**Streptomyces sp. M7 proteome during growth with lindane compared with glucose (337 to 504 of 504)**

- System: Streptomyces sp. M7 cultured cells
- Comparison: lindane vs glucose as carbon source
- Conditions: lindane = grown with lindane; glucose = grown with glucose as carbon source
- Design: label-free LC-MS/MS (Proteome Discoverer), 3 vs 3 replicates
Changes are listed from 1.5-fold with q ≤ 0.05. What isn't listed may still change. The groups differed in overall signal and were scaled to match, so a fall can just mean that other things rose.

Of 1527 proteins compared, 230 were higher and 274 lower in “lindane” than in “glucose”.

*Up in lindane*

| gene or accession | name | factor | replicates agreeing | q |
| --- | --- | --- | --- | --- |
| 1760.12.peg.3571 | putative lyase | 3.7x | 3/3 | 0.03 |
| 1760.12.peg.3017 | putative DNA-binding protein | 3.6x | 3/3 | 0.01 |
| 1760.12.peg.900 | Peptide chain release factor 1 | 3.6x | 3/3 | 0.02 |
| 1760.12.peg.3767 | 2H phosphoesterase superfamily protein Bsu1186 (yjcG) | 3.6x | 2/2 | 0.05 |
| 1760.12.peg.335 | Agmatinase (EC 3.5.3.11) | 3.6x | 3/3 | 0.03 |
| 1760.12.peg.6137 | putative hydroxylase | 3.5x | 3/3 | 0.02 |
| 1760.12.peg.2575 | Lactoylglutathione lyase (EC 4.4.1.5) | 3.5x | 2/2 | 0.04 |
| 1760.12.peg.4003 | NADH-ubiquinone oxidoreductase chain I (EC 1.6.5.3) | 3.5x | 3/3 | 0.04 |
| 1760.12.peg.1472 | putative oxidoreductase | 3.5x | 3/3 | 0.01 |
| 1760.12.peg.6977 | 3-oxoacyl-[acyl-carrier protein] reductase (EC 1.1.1.100) | 3.5x | 3/3 | 0.01 |
| 1760.12.peg.4475 |  | 3.5x | 3/3 | 0.03 |
| 1760.12.peg.841 | ATP-dependent protease La (EC 3.4.21.53) Type I | 3.5x | 3/3 | 0.03 |
| 1760.12.peg.6975 | quinone oxidoreductase CC3759 [imported], putative | 3.5x | 2/2 | 0.05 |
| 1760.12.peg.569 | Transcription elongation factor GreA | 3.5x | 3/3 | 0.02 |
| 1760.12.peg.1525 | Preprotein translocase subunit YajC (TC 3.A.5.1.1) | 3.4x | 3/3 | 0.01 |
| 1760.12.peg.4252 | N-formylglutamate deformylase (EC 3.5.1.68) [alternative form] | 3.4x | 3/3 | 0.02 |
| 1760.12.peg.1519 | Pyridoxine biosynthesis glutamine amidotransferase, synthase subunit (EC 2.4.2.-) | 3.4x | 3/3 | 0.02 |
| 1760.12.peg.1059 | 6-phosphogluconolactonase (EC 3.1.1.31) | 3.4x | 3/3 | 0.01 |
| 1760.12.peg.260 | 2-hydroxyhepta-2,4-diene-1,7-dioate isomerase (EC 5.3.3.-) / 5-carboxymethyl-2-oxo-hex-3- ene-1,7-dioate decarboxylase (EC 4.1.1.68) | 3.3x | 3/3 | 0.02 |
| 1760.12.peg.261 | Haem-degrading protein | 3.3x | 2/2 | 0.04 |
| 1760.12.peg.4844 | putative oxidoreductase | 3.3x | 3/3 | 0.01 |
| 1760.12.peg.351 | Ribokinase (EC 2.7.1.15) | 3.3x | 3/3 | 0.01 |
| 1760.12.peg.1034 | Maleylpyruvate isomerase, mycothiol-dependent (EC 5.2.1.4) | 3.3x | 3/3 | 0.02 |
| 1760.12.peg.961 | Conserved protein | 3.3x | 3/3 | 0.02 |
| 1760.12.peg.801 | Glucosamine-6-phosphate deaminase (EC 3.5.99.6) | 3.2x | 3/3 | 0.02 |
| 1760.12.peg.1814 | putative hydroxylase | 3.2x | 3/3 | 0.01 |
| 1760.12.peg.2144 | Zinc-dependent metalloprotease | 3.2x | 3/3 | 0.03 |
| 1760.12.peg.4007 | NADH-ubiquinone oxidoreductase chain E (EC 1.6.5.3) | 3.2x | 3/3 | 0.01 |
| 1760.12.peg.1619 | putative ankyrin-like protein. | 3.1x | 3/3 | 0.02 |
| 1760.12.peg.2141 | protease | 3.1x | 3/3 | 0.03 |
| 1760.12.peg.3909 | LSU ribosomal protein L6p (L9e) | 3.1x | 3/3 | 0.05 |
| 1760.12.peg.2563 | putative membrane protein | 3.1x | 3/3 | 0.02 |
| 1760.12.peg.5766 | Putative regulatory, ligand-binding protein related to C-terminal domains of K+ channels | 3.1x | 3/3 | 0.02 |
| 1760.12.peg.4239 | 3-ketoacyl-CoA thiolase (EC 2.3.1.16) | 3x | 3/3 | 0.02 |
| 1760.12.peg.6408 | Catalyzes the cleavage of p-aminobenzoyl-glutamate to p-aminobenzoate and glutamate, subunit A | 3x | 3/3 | 0.02 |
| 1760.12.peg.2088 | GCN5-related N-acetyl-transferase | 3x | 3/3 | 0.02 |
| 1760.12.peg.4219 | FIG01122158: hypothetical protein | 2.9x | 3/3 | 0.02 |
| 1760.12.peg.3049 | Thiosulfate sulfurtransferase, rhodanese (EC 2.8.1.1) | 2.9x | 3/3 | 0.03 |
| 1760.12.peg.5055 | Ribosome-binding factor A | 2.9x | 3/3 | 0.02 |
| 1760.12.peg.3715 | putative lipoprotein | 2.9x | 3/3 | 0.01 |
| 1760.12.peg.1093 | hypothetical protein | 2.9x | 3/3 | 0.03 |
| 1760.12.peg.6575 | Predicted oxidoreductases (related to aryl-alcohol dehydrogenases) | 2.9x | 3/3 | 0.02 |
| 1760.12.peg.1664 | Pantoate--beta-alanine ligase (EC 6.3.2.1) | 2.9x | 3/3 | 0.04 |
| 1760.12.peg.7032 | Acetyl esterase/lipase | 2.9x | 3/3 | 0.03 |
| 1760.12.peg.3575 | putative metalloprotease | 2.9x | 3/3 | 0.01 |
| 1760.12.peg.560 | Peptide methionine sulfoxide reductase MsrA (EC 1.8.4.11) | 2.8x | 3/3 | 0.03 |
| 1760.12.peg.3530 | Pyruvate orthophosphate dikinase (EC 2.7.9.1) | 2.8x | 3/3 | 0.02 |
| 1760.12.peg.4639 | Imidazoleglycerol-phosphate dehydratase (EC 4.2.1.19) | 2.8x | 3/3 | 0.01 |
| 1760.12.peg.342 | Beta-N-acetylhexosaminidase (EC 3.2.1.52) | 2.8x | 3/3 | 0.02 |
| 1760.12.peg.1724 | Leucine dehydrogenase (EC 1.4.1.9) | 2.8x | 3/3 | 0.02 |
| 1760.12.peg.4045 | AsnC-family transcriptional regulator | 2.7x | 3/3 | 0.01 |
| 1760.12.peg.6686 | Metallo-beta-lactamase superfamily protein PA0057 | 2.7x | 3/3 | 0.04 |
| 1760.12.peg.671 | Oligopeptide transport ATP-binding protein OppF (TC 3.A.1.5.1) | 2.7x | 3/3 | 0.02 |
| 1760.12.peg.2536 | Non-heme chloroperoxidase (EC 1.11.1.10) | 2.7x | 3/3 | 0.02 |
| 1760.12.peg.4669 | FtsZ-interacting cell division protein | 2.6x | 3/3 | 0.03 |
| 1760.12.peg.3118 | putative DNA-binding protein | 2.6x | 3/3 | 0.02 |
| 1760.12.peg.3955 | MaoC family dehydratase | 2.6x | 3/3 | 0.02 |
| 1760.12.peg.4742 | putative two-component system response regulator | 2.6x | 3/3 | 0.04 |
| 1760.12.peg.2853 | Malto-oligosyltrehalose trehalohydrolase (EC 3.2.1.141) | 2.5x | 3/3 | 0.02 |
| 1760.12.peg.4589 | Dihydrolipoamide dehydrogenase (EC 1.8.1.4) | 2.5x | 3/3 | 0.03 |
| 1760.12.peg.3960 | YajQ cyclic-di-GMP-binding protein | 2.5x | 3/3 | 0.02 |
| 1760.12.peg.5883 | Exodeoxyribonuclease III (EC 3.1.11.2) | 2.5x | 3/3 | 0.04 |
| 1760.12.peg.5997 | oxidoreductase of aldo/keto reductase family, subgroup 1 | 2.5x | 3/3 | 0.02 |
| 1760.12.peg.2272 | 3-methylmercaptopropionyl-CoA ligase (DmdB) | 2.5x | 3/3 | 0.03 |
| 1760.12.peg.4410 | Tellurium resistance protein TerD | 2.4x | 3/3 | 0.03 |
| 1760.12.peg.3958 | Cytosine deaminase (EC 3.5.4.1) | 2.4x | 3/3 | 0.02 |
| 1760.12.peg.227 | Metal-dependent hydrolases of the beta-lactamase superfamily III | 2.3x | 3/3 | 0.04 |
| 1760.12.peg.5985 | Chaperone protein DnaK | 2.3x | 3/3 | 0.03 |
| 1760.12.peg.3798 | IMP cyclohydrolase (EC 3.5.4.10) / Phosphoribosylaminoimidazolecarboxamide formyltransferase (EC 2.1.2.3) | 2.3x | 3/3 | 0.02 |
| 1760.12.peg.7058 | TerD protein, stress response | 2.3x | 3/3 | 0.03 |
| 1760.12.peg.74 | Succinyl-CoA synthetase, alpha subunit-related enzymes | 2.2x | 3/3 | 0.05 |
| 1760.12.peg.1431 | Aldehyde dehydrogenase in hypothetical Actinobacterial gene cluster | 2.2x | 3/3 | 0.03 |
| 1760.12.peg.6140 | NG,NG-dimethylarginine dimethylaminohydrolase 1 (EC 3.5.3.18) | 2.2x | 3/3 | 0.04 |
| 1760.12.peg.3954 | Acyl dehydratase | 2.2x | 3/3 | 0.04 |
| 1760.12.peg.1432 | Short-chain alcohol dehydrogenase | 2.1x | 3/3 | 0.03 |
| 1760.12.peg.1226 | 4-nitrophenylphosphatase (EC 3.1.3.41) | 2.1x | 3/3 | 0.05 |
| 1760.12.peg.571 | Mycothiol S-conjugate amidase Mca | 2x | 3/3 | 0.05 |
| 1760.12.peg.4411 | Tellurium resistance protein TerD | 2x | 3/3 | 0.04 |
| 1760.12.peg.223 | sulfur-carrier protein carboxypeptidase | 1.8x | 3/3 | 0.05 |

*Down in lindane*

| id | protein | factor | replicates agreeing | q |
| --- | --- | --- | --- | --- |
| 1760.12.peg.1558 | Carbamoyl-phosphate synthase large chain (EC 6.3.5.5) | 4.3x | 3/3 | 0.008 |
| 1760.12.peg.562 | Cystathionine gamma-lyase (EC 4.4.1.1) | 4.2x | 3/3 | 0.007 |
| 1760.12.peg.934 | Phosphate acetyltransferase (EC 2.3.1.8) | 4.2x | 3/3 | 0.01 |
| 1760.12.peg.2933 | L-arabinose-binding periplasmic protein precursor AraF (TC 3.A.1.2.2) | 4.2x | 3/3 | 0.005 |
| 1760.12.peg.6459 | Phenylacetate-CoA oxygenase, PaaI subunit | 4.2x | 2/2 | 0.05 |
| 1760.12.peg.1385 | DNA-binding response regulator, LuxR family | 4.2x | 3/3 | 0.02 |
| 1760.12.peg.1572 | Transcriptional regulator, ArsR family | 4.1x | 3/3 | 0.02 |
| 1760.12.peg.1394 | Pup ligase PafA' paralog, possible component of postulated heterodimer PafA-PafA' | 4.1x | 3/3 | 0.006 |
| 1760.12.peg.5416 | putative ATP /GTP-binding protein | 4.1x | 2/2 | 0.03 |
| 1760.12.peg.3214 | probable exported protease | 4.1x | 3/3 | 0.02 |
| 1760.12.peg.1485 | putative acetyltransferase | 4.1x | 3/3 | 0.02 |
| 1760.12.peg.837 |  | 4.1x | 3/3 | 0.007 |
| 1760.12.peg.3120 | D-alanyl-D-alanine carboxypeptidase (EC 3.4.16.4) | 4x | 3/3 | 0.01 |
| 1760.12.peg.4896 | Roadblock/LC7 domain | 4x | 2/2 | 0.03 |
| 1760.12.peg.3261 | Threonine synthase (EC 4.2.3.1) | 4x | 3/3 | 0.004 |
| 1760.12.peg.4268 | Phosphoribosylaminoimidazole carboxylase ATPase subunit (EC 4.1.1.21) | 3.9x | 3/3 | 0.01 |
| 1760.12.peg.5329 | Carbonic anhydrase (EC 4.2.1.1) | 3.9x | 2/2 | 0.02 |
| 1760.12.peg.815 | Acetyltransferase | 3.9x | 2/2 | 0.03 |
| 1760.12.peg.3884 | Phosphoglucosamine mutase (EC 5.4.2.10) | 3.9x | 3/3 | 0.03 |
| 1760.12.peg.3675 | Cell division trigger factor (EC 5.2.1.8) | 3.9x | 3/3 | 0.02 |
| 1760.12.peg.3411 | Putative formate dehydrogenase oxidoreductase protein | 3.9x | 2/2 | 0.03 |
| 1760.12.peg.4366 | FAD-linked oxidoreductase family | 3.9x | 3/3 | 0.008 |
| 1760.12.peg.2442 | D-alanyl-D-alanine carboxypeptidase (EC 3.4.16.4) | 3.9x | 3/3 | 0.01 |
| 1760.12.peg.4676 | UDP-N-acetylmuramoylalanine--D-glutamate ligase (EC 6.3.2.9) | 3.8x | 2/2 | 0.02 |
| 1760.12.peg.3402 | Biotin carboxylase of acetyl-CoA carboxylase (EC 6.3.4.14) / Biotin carboxyl carrier protein of acetyl-CoA carboxylase | 3.8x | 3/3 | 0.01 |
| 1760.12.peg.2708 | Hypoxanthine-guanine phosphoribosyltransferase (EC 2.4.2.8) | 3.8x | 3/3 | 0.02 |
| 1760.12.peg.4396 | Regulator of polyketide synthase expression | 3.7x | 2/2 | 0.03 |
| 1760.12.peg.3932 | Translation elongation factor Tu | 3.7x | 3/3 | 0.005 |
| 1760.12.peg.4683 | Carbonic anhydrase (EC 4.2.1.1) | 3.7x | 3/3 | 0.02 |
| 1760.12.peg.5110 | Thymidylate synthase thyX (EC 2.1.1.-) | 3.6x | 3/3 | 0.01 |
| 1760.12.peg.4511 | Phenazine biosynthesis protein PhzF like | 3.6x | 2/2 | 0.03 |
| 1760.12.peg.1412 | putative sensor-like histidine kinase | 3.6x | 3/3 | 0.02 |
| 1760.12.peg.2221 | S-adenosylmethionine-dependent methyltransferase | 3.6x | 3/3 | 0.01 |
| 1760.12.peg.6378 | Chaperone protein HtpG | 3.5x | 2/2 | 0.02 |
| 1760.12.peg.5059 | Riboflavin kinase (EC 2.7.1.26) / FMN adenylyltransferase (EC 2.7.7.2) | 3.5x | 3/3 | 0.03 |
| 1760.12.peg.4901 | Roadblock/LC7 domain, from non-motile bacteria such as Streptomyces | 3.5x | 2/2 | 0.02 |
| 1760.12.peg.2713 | Malate synthase (EC 2.3.3.9) | 3.5x | 2/2 | 0.05 |
| 1760.12.peg.3857 | Heat shock protein 60 family chaperone GroEL | 3.4x | 3/3 | 0.02 |
| 1760.12.peg.3652 | Cytoplasmic axial filament protein CafA and Ribonuclease G (EC 3.1.4.-) | 3.4x | 3/3 | 0.03 |
| 1760.12.peg.6450 | putative secreted protein | 3.4x | 3/3 | 0.02 |
| 1760.12.peg.698 | DNA recombination-mediator protein A | 3.4x | 3/3 | 0.03 |
| 1760.12.peg.4275 | UDP-glucose dehydrogenase (EC 1.1.1.22) | 3.3x | 3/3 | 0.02 |
| 1760.12.peg.5531 | Universal stress protein family | 3.3x | 3/3 | 0.04 |
| 1760.12.peg.3258 | Heat shock protein 60 family chaperone GroEL | 3.2x | 3/3 | 0.02 |
| 1760.12.peg.4679 | UDP-N-acetylmuramoylalanyl-D-glutamate--L,L-2,6-diaminopimelate ligase | 3.2x | 3/3 | 0.02 |
| 1760.12.peg.1951 | GAF:ATP-binding region, ATPase-like | 3.2x | 3/3 | 0.04 |
| 1760.12.peg.6917 | Pyruvate formate-lyase (EC 2.3.1.54) | 3.2x | 3/3 | 0.01 |
| 1760.12.peg.4093 | Uroporphyrinogen-III methyltransferase (EC 2.1.1.107) / Uroporphyrinogen-III synthase (EC 4.2.1.75) | 3.2x | 3/3 | 0.02 |
| 1760.12.peg.3000 | hypothetical protein | 3.1x | 3/3 | 0.01 |
| 1760.12.peg.1593 | ATP phosphoribosyltransferase (EC 2.4.2.17) | 3.1x | 3/3 | 0.02 |
| 1760.12.peg.508 | NADP-dependent malic enzyme (EC 1.1.1.40) | 3.1x | 3/3 | 0.01 |
| 1760.12.peg.3933 | Translation elongation factor G | 3.1x | 3/3 | 0.009 |
| 1760.12.peg.1528 | Adenine phosphoribosyltransferase (EC 2.4.2.7) | 3x | 2/2 | 0.02 |
| 1760.12.peg.1547 | 3-dehydroquinate synthase (EC 4.2.3.4) | 3x | 3/3 | 0.03 |
| 1760.12.peg.4868 | Ketol-acid reductoisomerase (EC 1.1.1.86) | 3x | 3/3 | 0.04 |
| 1760.12.peg.3980 | 2-oxoglutarate oxidoreductase, beta subunit (EC 1.2.7.3) | 2.9x | 3/3 | 0.01 |
| 1760.12.peg.5560 | S-adenosyl methyltransferase | 2.9x | 3/3 | 0.02 |
| 1760.12.peg.5104 | Polyribonucleotide nucleotidyltransferase (EC 2.7.7.8) | 2.9x | 3/3 | 0.02 |
| 1760.12.peg.2915 | Protoporphyrinogen IX oxidase, aerobic, HemY (EC 1.3.3.4) | 2.9x | 3/3 | 0.04 |
| 1760.12.peg.3182 | Formyltetrahydrofolate deformylase (EC 3.5.1.10) | 2.9x | 3/3 | 0.03 |
| 1760.12.peg.338 | beta-lactamase | 2.8x | 2/2 | 0.04 |
| 1760.12.peg.4867 | Acetolactate synthase small subunit (EC 2.2.1.6) | 2.8x | 3/3 | 0.03 |
| 1760.12.peg.4588 | Dihydrolipoamide acyltransferase component of branched-chain alpha-keto acid dehydrogenase complex (EC 2.3.1.168) | 2.8x | 3/3 | 0.04 |
| 1760.12.peg.1078 | Cysteine desulfurase (EC 2.8.1.7), SufS subfamily | 2.8x | 3/3 | 0.01 |
| 1760.12.peg.2021 | Succinate dehydrogenase flavoprotein subunit (EC 1.3.99.1) | 2.8x | 3/3 | 0.02 |
| 1760.12.peg.4114 | 5'-methylthioadenosine phosphorylase (EC 2.4.2.28) | 2.7x | 3/3 | 0.04 |
| 1760.12.peg.2005 | ABC transporter ATP-binding protein | 2.7x | 3/3 | 0.03 |
| 1760.12.peg.2555 | ClpB protein | 2.7x | 3/3 | 0.03 |
| 1760.12.peg.3979 | 2-oxoglutarate oxidoreductase, alpha subunit (EC 1.2.7.3) | 2.6x | 3/3 | 0.03 |
| 1760.12.peg.762 | Collagen alpha 1(I) chain precursor | 2.6x | 3/3 | 0.02 |
| 1760.12.peg.498 | Xanthine dehydrogenase, FAD binding subunit (EC 1.17.1.4) | 2.5x | 3/3 | 0.04 |
| 1760.12.peg.4087 | Porphobilinogen synthase (EC 4.2.1.24) | 2.5x | 3/3 | 0.03 |
| 1760.12.peg.3356 | Thiosulfate sulfurtransferase, rhodanese (EC 2.8.1.1) | 2.5x | 3/3 | 0.03 |
| 1760.12.peg.985 | SSU ribosomal protein S1p | 2.5x | 3/3 | 0.01 |
| 1760.12.peg.202 | Aldehyde dehydrogenase (EC 1.2.1.3) | 2.5x | 3/3 | 0.04 |
| 1760.12.peg.1221 | putative sporulation-control gene | 2.4x | 3/3 | 0.03 |
| 1760.12.peg.3303 | putative guanyltransferase | 2.4x | 3/3 | 0.04 |
| 1760.12.peg.3410 | DNA polymerase I (EC 2.7.7.7) | 2.4x | 3/3 | 0.05 |
| 1760.12.peg.5258 | Probable carboxyvinyl-carboxyphosphonate phosphorylmutase (EC 2.7.8.23) | 2.4x | 3/3 | 0.04 |
| 1760.12.peg.6919 | regulatory protein, LuxR:Response regulator receiver | 2.4x | 3/3 | 0.02 |
| 1760.12.peg.3870 | Inactive homolog of metal-dependent proteases, putative molecular chaperone | 2.4x | 3/3 | 0.03 |
| 1760.12.peg.2945 | Argininosuccinate synthase (EC 6.3.4.5) | 2.3x | 3/3 | 0.04 |
| 1760.12.peg.2360 | Inositol-1-phosphate synthase (EC 5.5.1.4) | 2.3x | 3/3 | 0.03 |
| 1760.12.peg.2820 | Ferredoxin--sulfite reductase, actinobacterial type (EC 1.8.7.1) | 2.2x | 3/3 | 0.04 |
| 1760.12.peg.936 | Pyruvate kinase (EC 2.7.1.40) | 2.2x | 3/3 | 0.04 |
| 1760.12.peg.4324 | Protein export cytoplasm protein SecA ATPase RNA helicase (TC 3.A.5.1.1) | 2.1x | 3/3 | 0.03 |
| 1760.12.peg.1540 | Alanyl-tRNA synthetase (EC 6.1.1.7) | 1.9x | 3/3 | 0.03 |
| 1760.12.peg.3946 | Aspartate aminotransferase (EC 2.6.1.1) | 1.9x | 3/3 | 0.05 |
| 1760.12.peg.4996 | DNA-binding protein | 1.8x | 3/3 | 0.04 |